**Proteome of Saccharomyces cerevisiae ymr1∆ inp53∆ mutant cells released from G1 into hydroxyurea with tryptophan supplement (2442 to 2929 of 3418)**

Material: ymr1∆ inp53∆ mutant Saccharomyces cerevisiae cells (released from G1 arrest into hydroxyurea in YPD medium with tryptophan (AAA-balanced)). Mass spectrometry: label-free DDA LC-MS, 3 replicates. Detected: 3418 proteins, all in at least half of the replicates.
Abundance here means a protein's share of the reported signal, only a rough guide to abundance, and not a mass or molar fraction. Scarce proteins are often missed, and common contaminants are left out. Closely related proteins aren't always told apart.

| Rank | Symbol | Share (ppm) | Found in |
| --- | --- | --- | --- |
| 2442 | HSU1 | 6.8 | 3/3 |
| 2443 | IRC22 | 6.8 | 3/3 |
| 2444 | DSD1 | 6.8 | 3/3 |
| 2445 | OCH1 | 6.8 | 3/3 |
| 2446 | APA2 | 6.8 | 3/3 |
| 2447 | YLR361C-A | 6.8 | 3/3 |
| 2448 | SEC2 | 6.8 | 3/3 |
| 2449 | YBL029C-A | 6.8 | 3/3 |
| 2450 | ECT1 | 6.8 | 3/3 |
| 2451 | BIO2 | 6.8 | 2/3 |
| 2452 | PLP1 | 6.7 | 3/3 |
| 2453 | PDE2 | 6.7 | 3/3 |
| 2454 | SDH3 | 6.7 | 3/3 |
| 2455 | RPC25 | 6.7 | 3/3 |
| 2456 | AIM3 | 6.7 | 3/3 |
| 2457 | SIN4 | 6.7 | 3/3 |
| 2458 | YSH1 | 6.6 | 3/3 |
| 2459 | BUL1 | 6.6 | 3/3 |
| 2460 | BNA4 | 6.6 | 3/3 |
| 2461 | RGA1 | 6.6 | 3/3 |
| 2462 | YMR160W | 6.6 | 3/3 |
| 2463 | TPO3 | 6.6 | 3/3 |
| 2464 | ELP6 | 6.6 | 2/3 |
| 2465 | TFB6 | 6.5 | 3/3 |
| 2466 | MRPL50 | 6.5 | 3/3 |
| 2467 | RSE1 | 6.5 | 3/3 |
| 2468 | YNL035C | 6.5 | 3/3 |
| 2469 | BTS1 | 6.5 | 2/3 |
| 2470 | SQS1 | 6.5 | 3/3 |
| 2471 | LAS17 | 6.5 | 3/3 |
| 2472 | MRPL19 | 6.5 | 3/3 |
| 2473 | YER010C | 6.5 | 3/3 |
| 2474 | RIO1 | 6.5 | 3/3 |
| 2475 | HST2 | 6.4 | 3/3 |
| 2476 | PSY2 | 6.4 | 3/3 |
| 2477 | GNA1 | 6.4 | 3/3 |
| 2478 | ATG33 | 6.4 | 3/3 |
| 2479 | GNT1 | 6.4 | 3/3 |
| 2480 | PSP1 | 6.4 | 3/3 |
| 2481 | RPC31 | 6.4 | 3/3 |
| 2482 | FAD1 | 6.4 | 3/3 |
| 2483 | YEL043W | 6.4 | 3/3 |
| 2484 | TLG1 | 6.3 | 3/3 |
| 2485 | HEM14 | 6.3 | 3/3 |
| 2486 | RML2 | 6.3 | 3/3 |
| 2487 | FMN1 | 6.3 | 3/3 |
| 2488 | COG2 | 6.3 | 3/3 |
| 2489 | USE1 | 6.3 | 3/3 |
| 2490 | YPL067C | 6.3 | 3/3 |
| 2491 | BUD7 | 6.3 | 3/3 |
| 2492 | MED7 | 6.2 | 3/3 |
| 2493 | REX3 | 6.2 | 3/3 |
| 2494 | VPS68 | 6.2 | 3/3 |
| 2495 | PSY4 | 6.2 | 3/3 |
| 2496 | BUR2 | 6.2 | 3/3 |
| 2497 | VSB1 | 6.2 | 3/3 |
| 2498 | MAG1 | 6.2 | 3/3 |
| 2499 | PIH1 | 6.2 | 3/3 |
| 2500 | HSP150 | 6.2 | 2/3 |
| 2501 | EXG2 | 6.1 | 3/3 |
| 2502 | HSL7 | 6.1 | 3/3 |
| 2503 | TPT1 | 6.1 | 3/3 |
| 2504 | JEM1 | 6.1 | 3/3 |
| 2505 | TIM21 | 6.1 | 3/3 |
| 2506 | SCY1 | 6.1 | 3/3 |
| 2507 | BOI1 | 6.1 | 3/3 |
| 2508 | ROD1 | 6.1 | 3/3 |
| 2509 | COX5B | 6.1 | 3/3 |
| 2510 | SKI6 | 6.1 | 3/3 |
| 2511 | NBP2 | 6 | 3/3 |
| 2512 | UBP13 | 6 | 3/3 |
| 2513 | YHR045W | 6 | 3/3 |
| 2514 | MPP6 | 6 | 2/3 |
| 2515 | PEX11 | 6 | 3/3 |
| 2516 | PRM5 | 6 | 3/3 |
| 2517 | YIP5 | 6 | 3/3 |
| 2518 | SCM4 | 5.9 | 3/3 |
| 2519 | ORM1 | 5.9 | 3/3 |
| 2520 | PPS1 | 5.9 | 3/3 |
| 2521 | REX4 | 5.9 | 3/3 |
| 2522 | RBS1 | 5.9 | 3/3 |
| 2523 | CFT1 | 5.9 | 3/3 |
| 2524 | RAV1 | 5.9 | 3/3 |
| 2525 | HSH155 | 5.9 | 3/3 |
| 2526 | SRC1 | 5.9 | 3/3 |
| 2527 | YMR196W | 5.9 | 3/3 |
| 2528 | LST8 | 5.8 | 3/3 |
| 2529 | FTR1 | 5.8 | 3/3 |
| 2530 | COQ8 | 5.8 | 3/3 |
| 2531 | YLR363W-A | 5.8 | 3/3 |
| 2532 | VPS54 | 5.8 | 3/3 |
| 2533 | ISU2 | 5.8 | 3/3 |
| 2534 | TAF4 | 5.7 | 3/3 |
| 2535 | PHA2 | 5.7 | 3/3 |
| 2536 | SUC2 | 5.7 | 3/3 |
| 2537 | RSM26 | 5.7 | 3/3 |
| 2538 | SLP1 | 5.7 | 2/3 |
| 2539 | RTT101 | 5.7 | 3/3 |
| 2540 | GID8 | 5.7 | 3/3 |
| 2541 | COS9 | 5.7 | 3/3 |
| 2542 | NTA1 | 5.7 | 3/3 |
| 2543 | YML096W | 5.7 | 3/3 |
| 2544 | LRO1 | 5.7 | 3/3 |
| 2545 | THI6 | 5.7 | 3/3 |
| 2546 | YSP2 | 5.7 | 3/3 |
| 2547 | MTR2 | 5.7 | 3/3 |
| 2548 | STE11 | 5.6 | 3/3 |
| 2549 | ELF1 | 5.6 | 3/3 |
| 2550 | ABF1 | 5.6 | 3/3 |
| 2551 | RBA50 | 5.6 | 3/3 |
| 2552 | SKG3 | 5.6 | 3/3 |
| 2553 | YAP1 | 5.6 | 3/3 |
| 2554 | RSM27 | 5.6 | 3/3 |
| 2555 | SIF2 | 5.6 | 3/3 |
| 2556 | FSH2 | 5.6 | 3/3 |
| 2557 | MRP20 | 5.5 | 3/3 |
| 2558 | SVP26 | 5.5 | 3/3 |
| 2559 | SKG1 | 5.5 | 3/3 |
| 2560 | MRPL4 | 5.5 | 3/3 |
| 2561 | RPC11 | 5.5 | 3/3 |
| 2562 | NGL1 | 5.5 | 3/3 |
| 2563 | RPA14 | 5.5 | 3/3 |
| 2564 | IMG1 | 5.5 | 3/3 |
| 2565 | GID7 | 5.5 | 3/3 |
| 2566 | ATG7 | 5.4 | 2/3 |
| 2567 | TAF9 | 5.4 | 3/3 |
| 2568 | RCY1 | 5.4 | 3/3 |
| 2569 | VAM6 | 5.4 | 3/3 |
| 2570 | RSM28 | 5.4 | 3/3 |
| 2571 | RIB2 | 5.4 | 3/3 |
| 2572 | ODC1 | 5.4 | 3/3 |
| 2573 | RAD53 | 5.4 | 3/3 |
| 2574 | DPB2 | 5.4 | 3/3 |
| 2575 | NAF1 | 5.4 | 3/3 |
| 2576 | TMA10 | 5.4 | 3/3 |
| 2577 | TRM12 | 5.4 | 3/3 |
| 2578 | SEC6 | 5.4 | 3/3 |
| 2579 | MUM2 | 5.4 | 3/3 |
| 2580 | PCF11 | 5.3 | 3/3 |
| 2581 | MRP21 | 5.3 | 3/3 |
| 2582 | LTE1 | 5.3 | 2/3 |
| 2583 | RSA3 | 5.3 | 3/3 |
| 2584 | MRC1 | 5.3 | 2/3 |
| 2585 | APM4 | 5.3 | 3/3 |
| 2586 | IVY1 | 5.3 | 3/3 |
| 2587 | ECM32 | 5.2 | 3/3 |
| 2588 | LCL2 | 5.2 | 3/3 |
| 2589 | YFH7 | 5.2 | 3/3 |
| 2590 | MCT1 | 5.2 | 3/3 |
| 2591 | BEM3 | 5.2 | 3/3 |
| 2592 | DPB4 | 5.2 | 3/3 |
| 2593 | MKK1 | 5.2 | 3/3 |
| 2594 | MRPS12 | 5.2 | 3/3 |
| 2595 | MDM35 | 5.2 | 3/3 |
| 2596 | VPS75 | 5.2 | 3/3 |
| 2597 | ISC1 | 5.2 | 3/3 |
| 2598 | EPT1 | 5.2 | 3/3 |
| 2599 | YLL066C | 5.2 | 3/3 |
| 2600 | RER2 | 5.1 | 3/3 |
| 2601 | BUD23 | 5.1 | 3/3 |
| 2602 | BET1 | 5.1 | 3/3 |
| 2603 | CAC2 | 5.1 | 3/3 |
| 2604 | RTR1 | 5.1 | 3/3 |
| 2605 | FMP10 | 5.1 | 3/3 |
| 2606 | EMP46 | 5.1 | 3/3 |
| 2607 | TRM13 | 5.1 | 3/3 |
| 2608 | PRK1 | 5.1 | 3/3 |
| 2609 | YPK2 | 5.1 | 3/3 |
| 2610 | AUR1 | 5.1 | 3/3 |
| 2611 | MPC1 | 5.1 | 3/3 |
| 2612 | ATM1 | 5 | 3/3 |
| 2613 | CDC50 | 5 | 3/3 |
| 2614 | LCB5 | 5 | 3/3 |
| 2615 | MRPL24 | 5 | 3/3 |
| 2616 | RIM11 | 5 | 3/3 |
| 2617 | SLM5 | 5 | 3/3 |
| 2618 | MPE1 | 5 | 3/3 |
| 2619 | HSP26 | 5 | 3/3 |
| 2620 | NVJ1 | 5 | 3/3 |
| 2621 | PDC2 | 5 | 3/3 |
| 2622 | HTZ1 | 5 | 3/3 |
| 2623 | TAF1 | 5 | 3/3 |
| 2624 | MRPL20 | 4.9 | 3/3 |
| 2625 | MAK10 | 4.9 | 3/3 |
| 2626 | NMA2 | 4.9 | 3/3 |
| 2627 | SEC20 | 4.9 | 3/3 |
| 2628 | MED4 | 4.9 | 3/3 |
| 2629 | YPR114W | 4.9 | 3/3 |
| 2630 | CYR1 | 4.9 | 3/3 |
| 2631 | TAF2 | 4.8 | 3/3 |
| 2632 | PKP2 | 4.8 | 3/3 |
| 2633 | PMT3 | 4.8 | 3/3 |
| 2634 | RNH202 | 4.8 | 3/3 |
| 2635 | FCP1 | 4.8 | 3/3 |
| 2636 | APT2 | 4.8 | 3/3 |
| 2637 | RTS3 | 4.8 | 3/3 |
| 2638 | COG3 | 4.8 | 3/3 |
| 2639 | SLG1 | 4.8 | 3/3 |
| 2640 | BET2 | 4.8 | 3/3 |
| 2641 | TSC10 | 4.8 | 3/3 |
| 2642 | TPK3 | 4.8 | 3/3 |
| 2643 | PTR2 | 4.8 | 3/3 |
| 2644 | MET1 | 4.8 | 3/3 |
| 2645 | LDH1 | 4.8 | 3/3 |
| 2646 | YMR102C | 4.7 | 3/3 |
| 2647 | ATG18 | 4.7 | 3/3 |
| 2648 | FLC3 | 4.7 | 3/3 |
| 2649 | MTR10 | 4.7 | 3/3 |
| 2650 | MED11 | 4.7 | 3/3 |
| 2651 | PFF1 | 4.7 | 3/3 |
| 2652 | HDA3 | 4.6 | 3/3 |
| 2653 | PAN2 | 4.6 | 3/3 |
| 2654 | YOS9 | 4.6 | 3/3 |
| 2655 | DIG1 | 4.6 | 3/3 |
| 2656 | PRP5 | 4.6 | 3/3 |
| 2657 | MAF1 | 4.6 | 3/3 |
| 2658 | GTR2 | 4.6 | 3/3 |
| 2659 | RKM3 | 4.6 | 3/3 |
| 2660 | VPS60 | 4.6 | 2/3 |
| 2661 | MCH4 | 4.6 | 3/3 |
| 2662 | BUD17 | 4.6 | 3/3 |
| 2663 | PTC1 | 4.6 | 3/3 |
| 2664 | BUD32 | 4.6 | 3/3 |
| 2665 | PEP12 | 4.5 | 3/3 |
| 2666 | MED1 | 4.5 | 3/3 |
| 2667 | AVT1 | 4.5 | 3/3 |
| 2668 | CSC1 | 4.5 | 3/3 |
| 2669 | XKS1 | 4.5 | 3/3 |
| 2670 | UPF3 | 4.5 | 3/3 |
| 2671 | BNA5 | 4.5 | 3/3 |
| 2672 | SDC1 | 4.5 | 3/3 |
| 2673 | FIG1 | 4.4 | 3/3 |
| 2674 | SPC19 | 4.4 | 3/3 |
| 2675 | KIN28 | 4.4 | 3/3 |
| 2676 | MSN4 | 4.4 | 3/3 |
| 2677 | ARL3 | 4.4 | 3/3 |
| 2678 | CWC15 | 4.4 | 3/3 |
| 2679 | RIM2 | 4.4 | 3/3 |
| 2680 | ALG13 | 4.4 | 3/3 |
| 2681 | MST1 | 4.4 | 3/3 |
| 2682 | MRPS18 | 4.3 | 3/3 |
| 2683 | SEA4 | 4.3 | 3/3 |
| 2684 | PHR1 | 4.3 | 2/3 |
| 2685 | MIC12 | 4.3 | 3/3 |
| 2686 | DUG3 | 4.3 | 2/3 |
| 2687 | MRPL8 | 4.3 | 3/3 |
| 2688 | GAA1 | 4.3 | 3/3 |
| 2689 | FMP27 | 4.3 | 3/3 |
| 2690 | MRPS16 | 4.3 | 3/3 |
| 2691 | BNI1 | 4.3 | 3/3 |
| 2692 | SNF12 | 4.3 | 3/3 |
| 2693 | MAG2 | 4.3 | 3/3 |
| 2694 | GPN2 | 4.2 | 3/3 |
| 2695 | COQ9 | 4.2 | 3/3 |
| 2696 | UNG1 | 4.2 | 3/3 |
| 2697 | MRPL31 | 4.2 | 3/3 |
| 2698 | ATG3 | 4.2 | 3/3 |
| 2699 | RPS0A | 4.2 | 3/3 |
| 2700 | DAD3 | 4.2 | 3/3 |
| 2701 | CHS7 | 4.2 | 3/3 |
| 2702 | DIC1 | 4.2 | 3/3 |
| 2703 | SSL1 | 4.2 | 3/3 |
| 2704 | MZM1 | 4.1 | 3/3 |
| 2705 | VPS52 | 4.1 | 3/3 |
| 2706 | GCG1 | 4.1 | 3/3 |
| 2707 | UBC12 | 4.1 | 3/3 |
| 2708 | ACM1 | 4.1 | 3/3 |
| 2709 | THI20 | 4.1 | 3/3 |
| 2710 | MDE1 | 4.1 | 3/3 |
| 2711 | GSY2 | 4.1 | 3/3 |
| 2712 | CUE3 | 4.1 | 3/3 |
| 2713 | MDG1 | 4.1 | 3/3 |
| 2714 | FAL1 | 4.1 | 3/3 |
| 2715 | SDH7 | 4.1 | 3/3 |
| 2716 | SIP1 | 4 | 3/3 |
| 2717 | SAC7 | 4 | 3/3 |
| 2718 | ERP3 | 4 | 3/3 |
| 2719 | MUP1 | 4 | 3/3 |
| 2720 | SET2 | 4 | 3/3 |
| 2721 | SKY1 | 4 | 3/3 |
| 2722 | CYC7 | 4 | 3/3 |
| 2723 | RFT1 | 4 | 3/3 |
| 2724 | MRPL49 | 4 | 3/3 |
| 2725 | YMR310C | 4 | 3/3 |
| 2726 | RNY1 | 4 | 3/3 |
| 2727 | THP3 | 4 | 3/3 |
| 2728 | PIB2 | 4 | 3/3 |
| 2729 | YPQ1 | 3.9 | 3/3 |
| 2730 | SMX3 | 3.9 | 3/3 |
| 2731 | GAT1 | 3.9 | 3/3 |
| 2732 | UFO1 | 3.9 | 3/3 |
| 2733 | CGR1 | 3.9 | 2/3 |
| 2734 | SNF5 | 3.9 | 3/3 |
| 2735 | MRPL36 | 3.9 | 3/3 |
| 2736 | RMD5 | 3.9 | 3/3 |
| 2737 | SEC9 | 3.9 | 3/3 |
| 2738 | DCR2 | 3.9 | 3/3 |
| 2739 | MOT3 | 3.9 | 2/3 |
| 2740 | MOB2 | 3.9 | 3/3 |
| 2741 | STE12 | 3.9 | 3/3 |
| 2742 | YNL050C | 3.9 | 3/3 |
| 2743 | YGL117W | 3.9 | 3/3 |
| 2744 | ADD37 | 3.9 | 3/3 |
| 2745 | CCW14 | 3.9 | 3/3 |
| 2746 | BCD1 | 3.8 | 3/3 |
| 2747 | LEA1 | 3.8 | 3/3 |
| 2748 | NUT2 | 3.8 | 3/3 |
| 2749 | BUD3 | 3.8 | 3/3 |
| 2750 | OPI1 | 3.8 | 3/3 |
| 2751 | YDR262W | 3.8 | 3/3 |
| 2752 | YBP2 | 3.8 | 3/3 |
| 2753 | FPS1 | 3.8 | 3/3 |
| 2754 | YAH1 | 3.8 | 3/3 |
| 2755 | YCS4 | 3.8 | 3/3 |
| 2756 | VNX1 | 3.8 | 3/3 |
| 2757 | CLB2 | 3.7 | 3/3 |
| 2758 | OST6 | 3.7 | 3/3 |
| 2759 | YPL245W | 3.7 | 3/3 |
| 2760 | CYT2 | 3.7 | 3/3 |
| 2761 | SYN8 | 3.7 | 3/3 |
| 2762 | YAP1801 | 3.7 | 3/3 |
| 2763 | YAE1 | 3.7 | 3/3 |
| 2764 | TOS4 | 3.7 | 3/3 |
| 2765 | CWC25 | 3.7 | 3/3 |
| 2766 | GCN5 | 3.7 | 3/3 |
| 2767 | VIR1 | 3.7 | 3/3 |
| 2768 | APS1 | 3.7 | 3/3 |
| 2769 | COX14 | 3.7 | 3/3 |
| 2770 | MOT1 | 3.7 | 3/3 |
| 2771 | RSM10 | 3.7 | 3/3 |
| 2772 | RCM1 | 3.6 | 3/3 |
| 2773 | COS3 | 3.6 | 3/3 |
| 2774 | MOD5 | 3.6 | 3/3 |
| 2775 | NSE1 | 3.6 | 3/3 |
| 2776 | SRN2 | 3.6 | 3/3 |
| 2777 | GDT1 | 3.6 | 2/3 |
| 2778 | SET3 | 3.6 | 2/3 |
| 2779 | PER33 | 3.6 | 3/3 |
| 2780 | YBR062C | 3.6 | 3/3 |
| 2781 | VPS51 | 3.6 | 3/3 |
| 2782 | PET54 | 3.6 | 3/3 |
| 2783 | PRP4 | 3.6 | 3/3 |
| 2784 | CYK3 | 3.6 | 3/3 |
| 2785 | ADA2 | 3.6 | 3/3 |
| 2786 | YGR122W | 3.6 | 3/3 |
| 2787 | LPL1 | 3.6 | 3/3 |
| 2788 | CTS2 | 3.6 | 3/3 |
| 2789 | FKH1 | 3.5 | 3/3 |
| 2790 | MTW1 | 3.5 | 2/3 |
| 2791 | GPI8 | 3.5 | 3/3 |
| 2792 | CAK1 | 3.5 | 3/3 |
| 2793 | PRP21 | 3.5 | 3/3 |
| 2794 | UIP3 | 3.5 | 3/3 |
| 2795 | MRM1 | 3.5 | 3/3 |
| 2796 | DCK1 | 3.5 | 3/3 |
| 2797 | LSM8 | 3.5 | 3/3 |
| 2798 | ICP55 | 3.5 | 3/3 |
| 2799 | MMT1 | 3.5 | 3/3 |
| 2800 | GEF1 | 3.5 | 3/3 |
| 2801 | ATE1 | 3.5 | 3/3 |
| 2802 | IOC3 | 3.5 | 3/3 |
| 2803 | YOR111W | 3.5 | 3/3 |
| 2804 | FAU1 | 3.5 | 3/3 |
| 2805 | COQ3 | 3.5 | 3/3 |
| 2806 | UGO1 | 3.4 | 2/3 |
| 2807 | CNE1 | 3.4 | 3/3 |
| 2808 | SLU7 | 3.4 | 2/3 |
| 2809 | MRS1 | 3.4 | 3/3 |
| 2810 | SSK2 | 3.4 | 3/3 |
| 2811 | HDA1 | 3.4 | 3/3 |
| 2812 | FOL3 | 3.4 | 3/3 |
| 2813 | APL1 | 3.4 | 3/3 |
| 2814 | SMB1 | 3.4 | 3/3 |
| 2815 | ENV9 | 3.4 | 3/3 |
| 2816 | TDA1 | 3.4 | 3/3 |
| 2817 | LGE1 | 3.4 | 3/3 |
| 2818 | OPT1 | 3.4 | 3/3 |
| 2819 | ACF4 | 3.3 | 3/3 |
| 2820 | TAO3 | 3.3 | 3/3 |
| 2821 | STE2 | 3.3 | 3/3 |
| 2822 | TDA10 | 3.3 | 3/3 |
| 2823 | FUN14 | 3.3 | 3/3 |
| 2824 | RTG3 | 3.3 | 2/3 |
| 2825 | NAM2 | 3.3 | 3/3 |
| 2826 | IMO32 | 3.3 | 3/3 |
| 2827 | BUD22 | 3.3 | 3/3 |
| 2828 | TGL3 | 3.3 | 3/3 |
| 2829 | SEG2 | 3.3 | 3/3 |
| 2830 | SUA5 | 3.3 | 3/3 |
| 2831 | VPS41 | 3.3 | 3/3 |
| 2832 | NUP42 | 3.3 | 2/3 |
| 2833 | POP6 | 3.2 | 3/3 |
| 2834 | SIA1 | 3.2 | 2/3 |
| 2835 | CCW12 | 3.2 | 2/3 |
| 2836 | NCA2 | 3.2 | 3/3 |
| 2837 | RAD33 | 3.2 | 3/3 |
| 2838 | MRP17 | 3.2 | 3/3 |
| 2839 | NSI1 | 3.2 | 3/3 |
| 2840 | YPL247C | 3.2 | 3/3 |
| 2841 | MED2 | 3.2 | 3/3 |
| 2842 | GPB1 | 3.2 | 2/3 |
| 2843 | KIC1 | 3.2 | 3/3 |
| 2844 | ALT2 | 3.2 | 3/3 |
| 2845 | ISU1 | 3.1 | 3/3 |
| 2846 | HMX1 | 3.1 | 3/3 |
| 2847 | RPO41 | 3.1 | 3/3 |
| 2848 | YBL086C | 3.1 | 3/3 |
| 2849 | ECM25 | 3.1 | 3/3 |
| 2850 | DUO1 | 3.1 | 3/3 |
| 2851 | SPT8 | 3.1 | 3/3 |
| 2852 | SGM1 | 3.1 | 3/3 |
| 2853 | FCF1 | 3.1 | 3/3 |
| 2854 | PKH1 | 3.1 | 3/3 |
| 2855 | PEX5 | 3.1 | 3/3 |
| 2856 | YCK3 | 3.1 | 3/3 |
| 2857 | ISY1 | 3.1 | 3/3 |
| 2858 | BUL2 | 3.1 | 3/3 |
| 2859 | BCS1 | 3.1 | 3/3 |
| 2860 | RCN1 | 3.1 | 3/3 |
| 2861 | SDH5 | 3.1 | 3/3 |
| 2862 | CDC8 | 3.1 | 3/3 |
| 2863 | SUS1 | 3 | 2/3 |
| 2864 | PMT6 | 3 | 3/3 |
| 2865 | STE50 | 3 | 3/3 |
| 2866 | JJJ1 | 3 | 2/3 |
| 2867 | DSS4 | 3 | 3/3 |
| 2868 | SSN2 | 3 | 2/3 |
| 2869 | TOA2 | 3 | 3/3 |
| 2870 | VFA1 | 3 | 3/3 |
| 2871 | SGF73 | 3 | 3/3 |
| 2872 | IES5 | 3 | 2/3 |
| 2873 | MOB1 | 3 | 3/3 |
| 2874 | YPR127W | 3 | 2/3 |
| 2875 | MRL1 | 3 | 3/3 |
| 2876 | ATG20 | 3 | 3/3 |
| 2877 | FRQ1 | 3 | 3/3 |
| 2878 | ELO1 | 3 | 3/3 |
| 2879 | PDR1 | 2.9 | 3/3 |
| 2880 | YGR237C | 2.9 | 3/3 |
| 2881 | ACK1 | 2.9 | 3/3 |
| 2882 | SPT20 | 2.9 | 3/3 |
| 2883 | LEU3 | 2.9 | 2/3 |
| 2884 | YMR187C | 2.9 | 2/3 |
| 2885 | SPC24 | 2.9 | 2/3 |
| 2886 | YVC1 | 2.9 | 3/3 |
| 2887 | ALG6 | 2.9 | 3/3 |
| 2888 | YGR283C | 2.9 | 2/3 |
| 2889 | RIF1 | 2.9 | 2/3 |
| 2890 | ARG82 | 2.9 | 3/3 |
| 2891 | SCS3 | 2.9 | 3/3 |
| 2892 | PRM4 | 2.9 | 3/3 |
| 2893 | COX17 | 2.8 | 3/3 |
| 2894 | CSF1 | 2.8 | 3/3 |
| 2895 | HSF1 | 2.8 | 3/3 |
| 2896 | TFB5 | 2.8 | 3/3 |
| 2897 | YCR090C | 2.8 | 3/3 |
| 2898 | MSF1 | 2.8 | 3/3 |
| 2899 | ALG3 | 2.8 | 3/3 |
| 2900 | CSE2 | 2.8 | 3/3 |
| 2901 | HSH49 | 2.8 | 3/3 |
| 2902 | PEX6 | 2.8 | 3/3 |
| 2903 | NNF2 | 2.8 | 3/3 |
| 2904 | TRM9 | 2.8 | 3/3 |
| 2905 | POF1 | 2.8 | 3/3 |
| 2906 | NCS6 | 2.8 | 3/3 |
| 2907 | YNL193W | 2.8 | 3/3 |
| 2908 | TAF7 | 2.8 | 2/3 |
| 2909 | NAT2 | 2.7 | 2/3 |
| 2910 | YIH1 | 2.7 | 2/3 |
| 2911 | MSY1 | 2.7 | 3/3 |
| 2912 | MSP1 | 2.7 | 3/3 |
| 2913 | MRPL27 | 2.7 | 3/3 |
| 2914 | URK1 | 2.7 | 3/3 |
| 2915 | LYP1 | 2.7 | 3/3 |
| 2916 | AIR2 | 2.7 | 3/3 |
| 2917 | SMC6 | 2.7 | 3/3 |
| 2918 | CDC25 | 2.7 | 3/3 |
| 2919 | RGP1 | 2.7 | 2/3 |
| 2920 | HAA1 | 2.7 | 3/3 |
| 2921 | MSS4 | 2.7 | 2/3 |
| 2922 | DEP1 | 2.7 | 3/3 |
| 2923 | YAF9 | 2.7 | 3/3 |
| 2924 | OPY2 | 2.7 | 3/3 |
| 2925 | MAK31 | 2.7 | 2/3 |
| 2926 | SAP1 | 2.7 | 3/3 |
| 2927 | NUF2 | 2.7 | 3/3 |
| 2928 | ITC1 | 2.6 | 2/3 |
| 2929 | CWP1 | 2.6 | 3/3 |